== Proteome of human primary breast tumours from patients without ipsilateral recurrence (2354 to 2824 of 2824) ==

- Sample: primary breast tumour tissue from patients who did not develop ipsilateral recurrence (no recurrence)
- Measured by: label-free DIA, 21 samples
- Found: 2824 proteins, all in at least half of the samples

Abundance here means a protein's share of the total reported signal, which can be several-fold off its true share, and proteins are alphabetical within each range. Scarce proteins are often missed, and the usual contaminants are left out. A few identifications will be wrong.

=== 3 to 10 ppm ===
Symbol,Accession,Name
AACS,Q86V21,Acetoacetyl-CoA synthetase
ACSS2,Q9NR19,"Acetyl-coenzyme A synthetase, cytoplasmic"
ACSS3,Q9H6R3,"Acyl-CoA synthetase short-chain family member 3, mitochondrial"
ADA,P00813,Adenosine deaminase
ADI1,Q9BV57,Acireductone dioxygenase
AGAP3,Q96P47,"Arf-GAP with GTPase, ANK repeat and PH domain-containing protein 3"
AKR1C3,P42330,Aldo-keto reductase family 1 member C3
AKT2,P31751,RAC-beta serine/threonine-protein kinase
AMPD3,Q01432,AMP deaminase 3
ANKRD28,O15084,Serine/threonine-protein phosphatase 6 regulatory ankyrin repeat subunit A
AP1G2,O75843,AP-1 complex subunit gamma-like 2
AP1M1,Q9BXS5,AP-1 complex subunit mu-1
AP3D1,O14617,AP-3 complex subunit delta-1
APBB1IP,Q7Z5R6,Amyloid beta A4 precursor protein-binding family B member 1-interacting protein
APOH,P02749,Beta-2-glycoprotein 1
ARAF,P10398,Serine/threonine-protein kinase A-Raf
ARFGAP1,Q8N6T3,ADP-ribosylation factor GTPase-activating protein 1
ARFGAP3,Q9NP61,ADP-ribosylation factor GTPase-activating protein 3
ARFGEF3,Q5TH69,Brefeldin A-inhibited guanine nucleotide-exchange protein 3
ARG1,P05089,Arginase-1
ARID1A,O14497,AT-rich interactive domain-containing protein 1A
ARMC8,Q8IUR7,Armadillo repeat-containing protein 8
ASNS,P08243,Asparagine synthetase [glutamine-hydrolyzing]
ATAD2,Q6PL18,ATPase family AAA domain-containing protein 2
ATP6V1F,Q16864,V-type proton ATPase subunit F
AUH,Q13825,"Methylglutaconyl-CoA hydratase, mitochondrial"
AUP1,Q9Y679,Lipid droplet-regulating VLDL assembly factor AUP1
B3GAT3,O94766,Galactosylgalactosylxylosylprotein 3-beta-glucuronosyltransferase 3
BCAS2,O75934,Pre-mRNA-splicing factor SPF27
BCL2,P10415,Apoptosis regulator Bcl-2
BPGM,P07738,Bisphosphoglycerate mutase
BRCC3,P46736,Lys-63-specific deubiquitinase BRCC36
BRIX1,Q8TDN6,Ribosome biogenesis protein BRX1 homolog
BST1,Q10588,ADP-ribosyl cyclase/cyclic ADP-ribose hydrolase 2
BTD,P43251,Biotinidase
C12orf57,Q99622,Protein C10
C1QBP,Q07021,"Complement component 1 Q subcomponent-binding protein, mitochondrial"
CASP1,P29466,Caspase-1
CASP6,P55212,Caspase-6
CCDC51,Q96ER9,Mitochondrial potassium channel
CCDC80,Q76M96,Coiled-coil domain-containing protein 80
CCDC93,Q567U6,Coiled-coil domain-containing protein 93
CELF2,O95319,CUGBP Elav-like family member 2
CERS2,Q96G23,Ceramide synthase 2
CHID1,Q9BWS9,Chitinase domain-containing protein 1
CHMP7,Q8WUX9,Charged multivesicular body protein 7
CLN5,O75503,Bis(monoacylglycero)phosphate synthase CLN5
CLSTN1,O94985,Calsyntenin-1
CLYBL,Q8N0X4,"Citramalyl-CoA lyase, mitochondrial"
CNNM3,Q8NE01,Metal transporter CNNM3
COG3,Q96JB2,Conserved oligomeric Golgi complex subunit 3
COG5,Q9UP83,Conserved oligomeric Golgi complex subunit 5
COG7,P83436,Conserved oligomeric Golgi complex subunit 7
CPSF7,Q8N684,Cleavage and polyadenylation specificity factor subunit 7
CRYBG1,Q9Y4K1,Beta/gamma crystallin domain-containing protein 1
CTPS1,P17812,CTP synthase 1
CUL4A,Q13619,Cullin-4A
CWF19L1,Q69YN2,CWF19-like protein 1
CYB5R2,Q6BCY4,NADH-cytochrome b5 reductase 2
CYBRD1,Q53TN4,Plasma membrane ascorbate-dependent reductase CYBRD1
CYP20A1,Q6UW02,Cytochrome P450 20A1
CYRIA,Q9H0Q0,CYFIP-related Rac1 interactor A
DDX18,Q9NVP1,ATP-dependent RNA helicase DDX18
DDX46,Q7L014,Probable ATP-dependent RNA helicase DDX46
DDX47,Q9H0S4,Probable ATP-dependent RNA helicase DDX47
DDX60,Q8IY21,Probable ATP-dependent RNA helicase DDX60
DECR2,Q9NUI1,"Peroxisomal 2,4-dienoyl-CoA reductase [(3E)-enoyl-CoA-producing]"
DGLUCY,Q7Z3D6,"D-glutamate cyclase, mitochondrial"
DHODH,Q02127,"Dihydroorotate dehydrogenase (quinone), mitochondrial"
DHX16,O60231,Pre-mRNA-splicing factor ATP-dependent RNA helicase DHX16
DNAAF5,Q86Y56,Dynein axonemal assembly factor 5
DNAJC8,O75937,DnaJ homolog subfamily C member 8
DNMT1,P26358,DNA (cytosine-5)-methyltransferase 1
DOCK2,Q92608,Dedicator of cytokinesis protein 2
DOHH,Q9BU89,Deoxyhypusine hydroxylase
DPP4,P27487,Dipeptidyl peptidase 4
DSG3,P32926,Desmoglein-3
DYNLT1,P63172,Dynein light chain Tctex-type 1
DYSF,O75923,Dysferlin
EDC4,Q6P2E9,Enhancer of mRNA-decapping protein 4
EFEMP1,Q12805,EGF-containing fibulin-like extracellular matrix protein 1
EIF3J,O75822,Eukaryotic translation initiation factor 3 subunit J
ELAC2,Q9BQ52,Zinc phosphodiesterase ELAC protein 2
ELF1,P32519,ETS-related transcription factor Elf-1
ELP3,Q9H9T3,Elongator complex protein 3
ENPEP,Q07075,Glutamyl aminopeptidase
EPB41,P11171,Protein 4.1
EPS8L1,Q8TE68,Epidermal growth factor receptor kinase substrate 8-like protein 1
ERBB2,P04626,Receptor tyrosine-protein kinase erbB-2
ERLIN1,O75477,Erlin-1
ETFDH,Q16134,"Electron transfer flavoprotein-ubiquinone oxidoreductase, mitochondrial"
EXD2,Q9NVH0,Exonuclease 3'-5' domain-containing protein 2
EXOSC9,Q06265,Exosome complex component RRP45
F9,P00740,Coagulation factor IX
FAHD2A,Q96GK7,"Oxaloacetate tautomerase FAHD2A, mitochondrial"
FAM162A,Q96A26,Protein FAM162A
FAM177A1,Q8N128,Protein FAM177A1
FAM83H,Q6ZRV2,Protein FAM83H
FBXO22,Q8NEZ5,F-box only protein 22
FCSK,Q8N0W3,L-fucose kinase
FGD3,Q5JSP0,"FYVE, RhoGEF and PH domain-containing protein 3"
FHOD1,Q9Y613,FH1/FH2 domain-containing protein 1
FKBP15,Q5T1M5,FK506-binding protein 15
FN3K,Q9H479,Fructosamine-3-kinase
FNBP1,Q96RU3,Formin-binding protein 1
FTO,Q9C0B1,Alpha-ketoglutarate-dependent dioxygenase FTO
GBE1,Q04446,"1,4-alpha-glucan-branching enzyme"
GBP2,P32456,Guanylate-binding protein 2
GCLC,P48506,Glutamate--cysteine ligase catalytic subunit
GIPC1,O14908,PDZ domain-containing protein GIPC1
GNL3,Q9BVP2,Guanine nucleotide-binding protein-like 3
GOPC,Q9HD26,Golgi-associated PDZ and coiled-coil motif-containing protein
GRIPAP1,Q4V328,GRIP1-associated protein 1
GRSF1,Q12849,G-rich sequence factor 1
GSK3B,P49841,Glycogen synthase kinase-3 beta
GTF3C5,Q9Y5Q8,General transcription factor 3C polypeptide 5
GTPBP4,Q9BZE4,GTP-binding protein 4
GUF1,Q8N442,"Translation factor GUF1, mitochondrial"
HAAO,P46952,"3-hydroxyanthranilate 3,4-dioxygenase"
HDHD5,Q9BXW7,Haloacid dehalogenase-like hydrolase domain-containing 5
HERC4,Q5GLZ8,Probable E3 ubiquitin-protein ligase HERC4
HLA-DQA1,P01909,"HLA class II histocompatibility antigen, DQ alpha 1 chain"
HMBS,P08397,Porphobilinogen deaminase
HMCN1,Q96RW7,Hemicentin-1
HNRNPLL,Q8WVV9,Heterogeneous nuclear ribonucleoprotein L-like
HOOK3,Q86VS8,Protein Hook homolog 3
HSBP1,O75506,Heat shock factor-binding protein 1
HTRA2,O43464,"Serine protease HTRA2, mitochondrial"
IFIT3,O14879,Interferon-induced protein with tetratricopeptide repeats 3
IGHV1-18,A0A0C4DH31,Immunoglobulin heavy variable 1-18
IGHV5-10-1,A0A0J9YXX1,Immunoglobulin heavy variable 5-10-1
IGKV3-20,P01619,Immunoglobulin kappa variable 3-20
IGKV3D-7,A0A0C4DH55,Immunoglobulin kappa variable 3D-7
IKBKB,O14920,Inhibitor of nuclear factor kappa-B kinase subunit beta
INF2,Q27J81,Inverted formin-2
INPP1,P49441,Inositol polyphosphate 1-phosphatase
INPP5D,Q92835,"Phosphatidylinositol 3,4,5-trisphosphate 5-phosphatase 1"
IRAK4,Q9NWZ3,Interleukin-1 receptor-associated kinase 4
ISY1,Q9ULR0,Pre-mRNA-splicing factor ISY1 homolog
KDM3B,Q7LBC6,Lysine-specific demethylase 3B
KLC4,Q9NSK0,Kinesin light chain 4
L2HGDH,Q9H9P8,"L-2-hydroxyglutarate dehydrogenase, mitochondrial"
LAMTOR2,Q9Y2Q5,Ragulator complex protein LAMTOR2
LIPA,P38571,Lysosomal acid lipase/cholesteryl ester hydrolase
LPCAT2,Q7L5N7,Lysophosphatidylcholine acyltransferase 2
LPXN,O60711,Leupaxin
LUC7L2,Q9Y383,Putative RNA-binding protein Luc7-like 2
LYPLAL1,Q5VWZ2,Lysophospholipase-like protein 1
MAN1B1,Q9UKM7,"Endoplasmic reticulum mannosyl-oligosaccharide 1,2-alpha-mannosidase"
MAP2K2,P36507,Dual specificity mitogen-activated protein kinase kinase 2
MAPKAPK2,P49137,MAP kinase-activated protein kinase 2
MB,P02144,Myoglobin
MCCC1,Q96RQ3,"Methylcrotonoyl-CoA carboxylase subunit alpha, mitochondrial"
MCM3,P25205,DNA replication licensing factor MCM3
MCM4,P33991,DNA replication licensing factor MCM4
MCM5,P33992,DNA replication licensing factor MCM5
MCM6,Q14566,DNA replication licensing factor MCM6
ME3,Q16798,"NADP-dependent malic enzyme, mitochondrial"
MEAK7,Q6P9B6,MTOR-associated protein MEAK7
MED24,O75448,Mediator of RNA polymerase II transcription subunit 24
METTL13,Q8N6R0,eEF1A lysine and N-terminal methyltransferase
MICAL1,Q8TDZ2,[F-actin]-monooxygenase MICAL1
MMGT1,Q8N4V1,ER membrane protein complex subunit 5
MOCS3,O95396,Adenylyltransferase and sulfurtransferase MOCS3
MON2,Q7Z3U7,Protein MON2 homolog
MPG,P29372,DNA-3-methyladenine glycosylase
MPV17,P39210,Mitochondrial inner membrane protein Mpv17
MRPL1,Q9BYD6,Large ribosomal subunit protein uL1m
MRPL9,Q9BYD2,Large ribosomal subunit protein bL9m
MRPS2,Q9Y399,Small ribosomal subunit protein uS2m
MRPS23,Q9Y3D9,Small ribosomal subunit protein mS23
MRPS35,P82673,Small ribosomal subunit protein mS35
MSH2,P43246,DNA mismatch repair protein Msh2
MSI2,Q96DH6,RNA-binding protein Musashi homolog 2
MTA3,Q9BTC8,Metastasis-associated protein MTA3
MTARC1,Q5VT66,Mitochondrial amidoxime-reducing component 1
MTM1,Q13496,Myotubularin
MVD,P53602,Diphosphomevalonate decarboxylase
NAA15,Q9BXJ9,"N-alpha-acetyltransferase 15, NatA auxiliary subunit"
NAT10,Q9H0A0,RNA cytidine acetyltransferase
NCDN,Q9UBB6,Neurochondrin
NCF2,P19878,Neutrophil cytosol factor 2
NCKAP1L,P55160,Nck-associated protein 1-like
NCKIPSD,Q9NZQ3,NCK-interacting protein with SH3 domain
NDUFA6,P56556,NADH dehydrogenase [ubiquinone] 1 alpha subcomplex subunit 6
NDUFA7,O95182,NADH dehydrogenase [ubiquinone] 1 alpha subcomplex subunit 7
NEDD4L,Q96PU5,E3 ubiquitin-protein ligase NEDD4-like
NELFCD,Q8IXH7,Negative elongation factor C/D
NEU1,Q99519,Sialidase-1
NFS1,Q9Y697,Cysteine desulfurase
NFYC,Q13952,Nuclear transcription factor Y subunit gamma
NHSL3,Q9P206,NHS-like protein 3
NLRP2,Q9NX02,"NACHT, LRR and PYD domains-containing protein 2"
NLRX1,Q86UT6,NLR family member X1
NMRAL1,Q9HBL8,NmrA-like family domain-containing protein 1
NOSIP,Q9Y314,Nitric oxide synthase-interacting protein
NPC1,O15118,NPC intracellular cholesterol transporter 1
NPEPL1,Q8NDH3,Probable aminopeptidase NPEPL1
NQO2,P16083,Ribosyldihydronicotinamide dehydrogenase [quinone]
NR2C2AP,Q86WQ0,Nuclear receptor 2C2-associated protein
NRBP1,Q9UHY1,Nuclear receptor-binding protein
NRDC,O43847,Nardilysin
NRP1,O14786,Neuropilin-1
NT5C,Q8TCD5,"5'(3')-deoxyribonucleotidase, cytosolic type"
NUB1,Q9Y5A7,NEDD8 ultimate buster 1
NUDCD3,Q8IVD9,NudC domain-containing protein 3
NUDT19,A8MXV4,Acyl-coenzyme A diphosphatase NUDT19
NUDT9,Q9BW91,"ADP-ribose pyrophosphatase, mitochondrial"
NUP35,Q8NFH5,Nucleoporin NUP35
NUP50,Q9UKX7,Nuclear pore complex protein Nup50
NUP54,Q7Z3B4,Nucleoporin p54
NUP88,Q99567,Nuclear pore complex protein Nup88
NXN,Q6DKJ4,Nucleoredoxin
OCIAD2,Q56VL3,OCIA domain-containing protein 2
OSBPL1A,Q9BXW6,Oxysterol-binding protein-related protein 1
OSBPL2,Q9H1P3,Oxysterol-binding protein-related protein 2
P3H4,Q92791,Endoplasmic reticulum protein SC65
PACS1,Q6VY07,Phosphofurin acidic cluster sorting protein 1
PALM,O75781,Paralemmin-1
PALM2AKAP2,Q9Y2D5,PALM2-AKAP2 fusion protein
PANK4,Q9NVE7,4'-phosphopantetheine phosphatase
PBLD,P30039,Phenazine biosynthesis-like domain-containing protein
PDK3,Q15120,"[Pyruvate dehydrogenase (acetyl-transferring)] kinase isozyme 3, mitochondrial"
PELP1,Q8IZL8,"Proline-, glutamic acid- and leucine-rich protein 1"
PHLDB1,Q86UU1,Pleckstrin homology-like domain family B member 1
PIK3R4,Q99570,Phosphoinositide 3-kinase regulatory subunit 4
PKN1,Q16512,Serine/threonine-protein kinase N1
PKN2,Q16513,Serine/threonine-protein kinase N2
PKP4,Q99569,Plakophilin-4
PLEKHA6,Q9Y2H5,Pleckstrin homology domain-containing family A member 6
PLOD2,O00469,"Procollagen-lysine,2-oxoglutarate 5-dioxygenase 2"
POGLUT1,Q8NBL1,Protein O-glucosyltransferase 1
POLDIP2,Q9Y2S7,Polymerase delta-interacting protein 2
PPAT,Q06203,Amidophosphoribosyltransferase
PPFIBP2,Q8ND30,Liprin-beta-2
PPP1R9B,Q96SB3,Neurabin-2
PPP2R5C,Q13362,Serine/threonine-protein phosphatase 2A 56 kDa regulatory subunit gamma isoform
PPP4R1,Q8TF05,Serine/threonine-protein phosphatase 4 regulatory subunit 1
PPP4R3A,Q6IN85,Serine/threonine-protein phosphatase 4 regulatory subunit 3A
PPP6C,O00743,Serine/threonine-protein phosphatase 6 catalytic subunit
PPP6R2,O75170,Serine/threonine-protein phosphatase 6 regulatory subunit 2
PRKAG1,P54619,5'-AMP-activated protein kinase subunit gamma-1
PRKCD,Q05655,Protein kinase C delta type
PRKD2,Q9BZL6,Serine/threonine-protein kinase D2
PSMD7,P51665,26S proteasome non-ATPase regulatory subunit 7
PSMD9,O00233,26S proteasome non-ATPase regulatory subunit 9
PTGDS,P41222,Prostaglandin-H2 D-isomerase
PTPN12,Q05209,Tyrosine-protein phosphatase non-receptor type 12
PTPN9,P43378,Tyrosine-protein phosphatase non-receptor type 9
PTRHD1,Q6GMV3,Putative peptidyl-tRNA hydrolase PTRHD1
PUS7,Q96PZ0,Pseudouridylate synthase 7 homolog
QKI,Q96PU8,KH domain-containing RNA-binding protein QKI
RAB31,Q13636,Ras-related protein Rab-31
RABGEF1,Q9UJ41,Rab5 GDP/GTP exchange factor
RAD50,Q92878,DNA repair protein RAD50
RALGAPA1,Q6GYQ0,Ral GTPase-activating protein subunit alpha-1
RALGAPB,Q86X10,Ral GTPase-activating protein subunit beta
RAP2C,Q9Y3L5,Ras-related protein Rap-2c
RAVER1,Q8IY67,Ribonucleoprotein PTB-binding 1
RBBP5,Q15291,Retinoblastoma-binding protein 5
RBM39,Q14498,RNA-binding protein 39
RDH13,Q8NBN7,Retinol dehydrogenase 13
RFC2,P35250,Replication factor C subunit 2
RFC4,P35249,Replication factor C subunit 4
RGS10,O43665,Regulator of G-protein signaling 10
RHOT2,Q8IXI1,Mitochondrial Rho GTPase 2
RNMT,O43148,mRNA cap guanine-N(7) methyltransferase
RPS27,P42677,Small ribosomal subunit protein eS27
RPTOR,Q8N122,Regulatory-associated protein of mTOR
RRM2B,Q7LG56,Ribonucleoside-diphosphate reductase subunit M2 B
RRP12,Q5JTH9,RRP12-like protein
RUFY1,Q96T51,RUN and FYVE domain-containing protein 1
RUFY3,Q7L099,Protein RUFY3
RUSF1,Q96GQ5,RUS family member 1
S100B,P04271,Protein S100-B
SCLY,Q96I15,Selenocysteine lyase
SDF2L1,Q9HCN8,Stromal cell-derived factor 2-like protein 1
SEC61A1,P61619,Protein transport protein Sec61 subunit alpha isoform 1
SELENOT,P62341,Thioredoxin reductase-like selenoprotein T
SENP3,Q9H4L4,Sentrin-specific protease 3
SEPTIN1,Q8WYJ6,Septin-1
SH3BGRL2,Q9UJC5,SH3 domain-binding glutamic acid-rich-like protein 2
SH3BP1,Q9Y3L3,SH3 domain-binding protein 1
SHBG,P04278,Sex hormone-binding globulin
SHOC2,Q9UQ13,Leucine-rich repeat protein SHOC-2
SIN3A,Q96ST3,Paired amphipathic helix protein Sin3a
SIPA1,Q96FS4,Signal-induced proliferation-associated protein 1
SIRT3,Q9NTG7,"NAD-dependent protein deacetylase sirtuin-3, mitochondrial"
SIRT5,Q9NXA8,"NAD-dependent protein deacylase sirtuin-5, mitochondrial"
SLC1A5,Q15758,Neutral amino acid transporter B(0)
SLC27A3,Q5K4L6,Long-chain fatty acid transport protein 3
SLC44A1,Q8WWI5,Choline transporter-like protein 1
SLC44A2,Q8IWA5,Choline transporter-like protein 2
SLC67A1,Q96BI1,Solute carrier family 67 member A1
SMARCC2,Q8TAQ2,SWI/SNF complex subunit SMARCC2
SNCG,O76070,Gamma-synuclein
SNX17,Q15036,Sorting nexin-17
SPAG9,O60271,C-Jun-amino-terminal kinase-interacting protein 4
SPCS1,Q9Y6A9,Signal peptidase complex subunit 1
SPCS2,Q15005,Signal peptidase complex subunit 2
SPINT1,O43278,Kunitz-type protease inhibitor 1
SPRYD4,Q8WW59,SPRY domain-containing protein 4
SRC,P12931,Proto-oncogene tyrosine-protein kinase Src
STAT5B,P51692,Signal transducer and activator of transcription 5B
STC2,O76061,Stanniocalcin-2
STK4,Q13043,Serine/threonine-protein kinase 4
STX4,Q12846,Syntaxin-4
SUGT1,Q9Y2Z0,Protein SGT1 homolog
SUN1,O94901,SUN domain-containing protein 1
SUOX,P51687,"Sulfite oxidase, mitochondrial"
SUPV3L1,Q8IYB8,"ATP-dependent RNA helicase SUPV3L1, mitochondrial"
SUSD2,Q9UGT4,Sushi domain-containing protein 2
SYNE2,Q8WXH0,Nesprin-2
TAOK3,Q9H2K8,Serine/threonine-protein kinase TAO3
TARS2,Q9BW92,"Threonine--tRNA ligase, mitochondrial"
TATDN1,Q6P1N9,Deoxyribonuclease TATDN1
TBL2,Q9Y4P3,Transducin beta-like protein 2
TCF25,Q9BQ70,Ribosome quality control complex subunit TCF25
TCIRG1,Q13488,V-type proton ATPase 116 kDa subunit a 3
TECR,Q9NZ01,Very-long-chain enoyl-CoA reductase
THEMIS2,Q5TEJ8,Protein THEMIS2
THOC1,Q96FV9,THO complex subunit 1
TJP1,Q07157,Tight junction protein 1
TM9SF1,O15321,Transmembrane 9 superfamily member 1
TM9SF3,Q9HD45,Transmembrane 9 superfamily member 3
TMEM214,Q6NUQ4,Transmembrane protein 214
TMEM65,Q6PI78,Transmembrane protein 65
TNFAIP8,O95379,Tumor necrosis factor alpha-induced protein 8
TNPO3,Q9Y5L0,Transportin-3
TNS2,Q63HR2,Tensin-2
TNS3,Q68CZ2,Tensin-3
TOR1B,O14657,Torsin-1B
TPD52L1,Q16890,Tumor protein D53
TPMT,P51580,Thiopurine S-methyltransferase
TRIM22,Q8IYM9,E3 ubiquitin-protein ligase TRIM22
TRIO,O75962,Triple functional domain protein
TRIP12,Q14669,E3 ubiquitin-protein ligase TRIP12
TRMT1,Q9NXH9,tRNA (guanine(26)-N(2))-dimethyltransferase
TRRAP,Q9Y4A5,Transformation/transcription domain-associated protein
TUBGCP2,Q9BSJ2,Gamma-tubulin complex component 2
TXLNA,P40222,Alpha-taxilin
TXNRD2,Q9NNW7,"Thioredoxin reductase 2, mitochondrial"
UAP1L1,Q3KQV9,UDP-N-acetylhexosamine pyrophosphorylase-like protein 1
UBE2A,P49459,Ubiquitin-conjugating enzyme E2 A
UBE2M,P61081,NEDD8-conjugating enzyme Ubc12
UBE4B,O95155,Ubiquitin conjugation factor E4 B
USE1,Q9NZ43,Vesicle transport protein USE1
USP15,Q9Y4E8,Ubiquitin carboxyl-terminal hydrolase 15
VAC14,Q08AM6,Protein VAC14 homolog
VAMP3,Q15836,Vesicle-associated membrane protein 3
VPS16,Q9H269,Vacuolar protein sorting-associated protein 16 homolog
VPS52,Q8N1B4,Vacuolar protein sorting-associated protein 52 homolog
VTI1B,Q9UEU0,Vesicle transport through interaction with t-SNAREs homolog 1B
VWA8,A3KMH1,von Willebrand factor A domain-containing protein 8
WDR37,Q9Y2I8,WD repeat-containing protein 37
WNK1,Q9H4A3,Serine/threonine-protein kinase WNK1
XPO4,Q9C0E2,Exportin-4
XPOT,O43592,Exportin-T
YARS2,Q9Y2Z4,"Tyrosine--tRNA ligase, mitochondrial"
YLPM1,P49750,YLP motif-containing protein 1
YME1L1,Q96TA2,ATP-dependent zinc metalloprotease YME1L1
YTHDF1,Q9BYJ9,YTH domain-containing family protein 1
ZC3H11A,O75152,Zinc finger CCCH domain-containing protein 11A
ZNF326,Q5BKZ1,DBIRD complex subunit ZNF326
ZNF638,Q14966,Zinc finger protein 638
ZNFX1,Q9P2E3,NFX1-type zinc finger-containing protein 1
ZW10,O43264,Centromere/kinetochore protein zw10 homolog

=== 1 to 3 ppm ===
Gene,Accession,Protein
ABCB10,Q9NRK6,"ATP-binding cassette sub-family B member 10, mitochondrial"
ABHD12,Q8N2K0,Lysophosphatidylserine lipase ABHD12
ACAP2,Q15057,"Arf-GAP with coiled-coil, ANK repeat and PH domain-containing protein 2"
ACOT1,Q86TX2,Acyl-coenzyme A thioesterase 1
AHCTF1,Q8WYP5,Protein ELYS
ALPL,P05186,"Alkaline phosphatase, tissue-nonspecific isozyme"
ANKRD44,Q8N8A2,Serine/threonine-protein phosphatase 6 regulatory ankyrin repeat subunit B
APPL2,Q8NEU8,DCC-interacting protein 13-beta
ARVCF,O00192,Splicing regulator ARVCF
ASCC3,Q8N3C0,Activating signal cointegrator 1 complex subunit 3
BABAM1,Q9NWV8,BRISC and BRCA1-A complex member 1
BLOC1S6,Q9UL45,Biogenesis of lysosome-related organelles complex 1 subunit 6
BPNT2,Q9NX62,"Golgi-resident adenosine 3',5'-bisphosphate 3'-phosphatase"
BYSL,Q13895,Bystin
C8orf82,Q6P1X6,UPF0598 protein C8orf82
CAMSAP3,Q9P1Y5,Calmodulin-regulated spectrin-associated protein 3
CANT1,Q8WVQ1,Soluble calcium-activated nucleotidase 1
CAPN7,Q9Y6W3,Calpain-7
CBL,P22681,E3 ubiquitin-protein ligase CBL
CCDC134,Q9H6E4,Coiled-coil domain-containing protein 134
CDKN2AIP,Q9NXV6,CDKN2A-interacting protein
CETN2,P41208,Centrin-2
CFAP20,Q9Y6A4,Cilia- and flagella-associated protein 20
CLPX,O76031,"ATP-dependent clpX-like chaperone, mitochondrial"
CLTB,P09497,Clathrin light chain B
COQ9,O75208,"Ubiquinone biosynthesis protein COQ9, mitochondrial"
CSF1R,P07333,Macrophage colony-stimulating factor 1 receptor
DDX24,Q9GZR7,ATP-dependent RNA helicase DDX24
DIDO1,Q9BTC0,Death-inducer obliterator 1
DLGAP4,Q9Y2H0,Disks large-associated protein 4
DNAJC3,Q13217,DnaJ homolog subfamily C member 3
ECHDC3,Q96DC8,"Enoyl-CoA hydratase domain-containing protein 3, mitochondrial"
EGFR,P00533,Epidermal growth factor receptor
ENPP2,Q13822,Autotaxin
EPN2,O95208,Epsin-2
ERBIN,Q96RT1,Erbin
ESRP2,Q9H6T0,Epithelial splicing regulatory protein 2
EXOC6B,Q9Y2D4,Exocyst complex component 6B
FAM114A2,Q9NRY5,Protein FAM114A2
FAM98C,Q17RN3,Protein FAM98C
FN3KRP,Q9HA64,Ketosamine-3-kinase
G3BP2,Q9UN86,Ras GTPase-activating protein-binding protein 2
GOLGA5,Q8TBA6,Golgin subfamily A member 5
GPKOW,Q92917,G-patch domain and KOW motifs-containing protein
HDAC1,Q13547,Histone deacetylase 1
HDAC6,Q9UBN7,Protein deacetylase HDAC6
HEATR3,Q7Z4Q2,HEAT repeat-containing protein 3
HEATR5B,Q9P2D3,HEAT repeat-containing protein 5B
HECTD1,Q9ULT8,E3 ubiquitin-protein ligase HECTD1
IDI1,Q13907,Isopentenyl-diphosphate Delta-isomerase 1
INTS5,Q6P9B9,Integrator complex subunit 5
LGALS8,O00214,Galectin-8
LONP2,Q86WA8,"Lon protease homolog 2, peroxisomal"
LRCH4,O75427,Leucine-rich repeat and calponin homology domain-containing protein 4
MAN2B2,Q9Y2E5,Epididymis-specific alpha-mannosidase
MAN2C1,Q9NTJ4,Alpha-mannosidase 2C1
MRPL48,Q96GC5,Large ribosomal subunit protein mL48
MRPS5,P82675,Small ribosomal subunit protein uS5m
NDUFA11,Q86Y39,NADH dehydrogenase [ubiquinone] 1 alpha subcomplex subunit 11
NOP9,Q86U38,Nucleolar protein 9
NUMB,P49757,Protein numb homolog
NUP85,Q9BW27,Nuclear pore complex protein Nup85
OGFR,Q9NZT2,Opioid growth factor receptor
OPTN,Q96CV9,Optineurin
PALD1,Q9ULE6,Paladin
PCMTD1,Q96MG8,Protein-L-isoaspartate O-methyltransferase domain-containing protein 1
PES1,O00541,Pescadillo homolog
PEX19,P40855,Peroxisomal biogenesis factor 19
PI4KA,P42356,Phosphatidylinositol 4-kinase alpha
PIR,O00625,Pirin
PLCG2,P16885,"1-phosphatidylinositol 4,5-bisphosphate phosphodiesterase gamma-2"
PNKP,Q96T60,Bifunctional polynucleotide phosphatase/kinase
RALB,P11234,Ras-related protein Ral-B
RASA1,P20936,Ras GTPase-activating protein 1
RELCH,Q9P260,RAB11-binding protein RELCH
RFX1,P22670,MHC class II regulatory factor RFX1
RPL28,P46779,Large ribosomal subunit protein eL28
SDCBP,O00560,Syntenin-1
SEMA4B,Q9NPR2,Semaphorin-4B
SLC25A40,Q8TBP6,Mitochondrial glutathione transporter SLC25A40
SNW1,Q13573,SNW domain-containing protein 1
SRA1,Q9HD15,Steroid receptor RNA activator 1
STAT5A,P42229,Signal transducer and activator of transcription 5A
STK38,Q15208,Serine/threonine-protein kinase 38
STX8,Q9UNK0,Syntaxin-8
SYTL1,Q8IYJ3,Synaptotagmin-like protein 1
TMEM126A,Q9H061,Transmembrane protein 126A
TMLHE,Q9NVH6,"Trimethyllysine dioxygenase, mitochondrial"
TMX3,Q96JJ7,Protein disulfide-isomerase TMX3
TNFAIP2,Q03169,Tumor necrosis factor alpha-induced protein 2
USP24,Q9UPU5,Ubiquitin carboxyl-terminal hydrolase 24
WDR44,Q5JSH3,WD repeat-containing protein 44
XIAP,P98170,E3 ubiquitin-protein ligase XIAP
YTHDC2,Q9H6S0,3'-5' RNA helicase YTHDC2
ZNF185,O15231,Zinc finger protein 185

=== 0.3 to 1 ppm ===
Gene,Accession,Protein name
BIRC6,Q9NR09,Dual E2 ubiquitin-conjugating enzyme/E3 ubiquitin-protein ligase BIRC6
DHX29,Q7Z478,ATP-dependent RNA helicase DHX29
EIF2D,P41214,Eukaryotic translation initiation factor 2D
ITPR2,Q14571,"Inositol 1,4,5-trisphosphate-gated calcium channel ITPR2"
KIF13A,Q9H1H9,Kinesin-like protein KIF13A
KIFAP3,Q92845,Kinesin-associated protein 3
NOC4L,Q9BVI4,Nucleolar complex protein 4 homolog
SDR39U1,Q9NRG7,Epimerase family protein SDR39U1
TBC1D1,Q86TI0,TBC1 domain family member 1